Saccharomyces cerevisiae AVO2 – Target of rapamycin complex 2 subunit AVO2

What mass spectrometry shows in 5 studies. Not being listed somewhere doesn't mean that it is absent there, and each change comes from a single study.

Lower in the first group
  Saccharomyces cerevisiae cells | 2 h recovery vs YPE growth, wild type | 1.7x (n=3)
  clarified lysate of Saccharomyces cerevisiae BY4742 cells from log-phase culture | desiccated and rehydrated soluble fraction vs total lysate | 2.7x (n=3)

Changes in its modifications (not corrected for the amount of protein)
  S273 phosphorylation (Q04749): Saccharomyces cerevisiae cells grown in SD medium | 8 days of starvation vs exponential growth, both untreated | 2x lower (n=3)
  S350 phosphorylation (Q04749): Saccharomyces cerevisiae wild-type cells grown in synthetic dextrose complete medium | nitrogen starvation vs exponential growth, wild type | 1.8x higher (n=6)
  S350 phosphorylation (Q04749): Saccharomyces cerevisiae BY4741 cells | starvation vs exponential growth | 3.7x higher (n=2)
  T330 phosphorylation (Q04749): Saccharomyces cerevisiae wild-type cells grown in synthetic dextrose complete medium | nitrogen starvation vs exponential growth, wild type | 1.8x lower (n=6)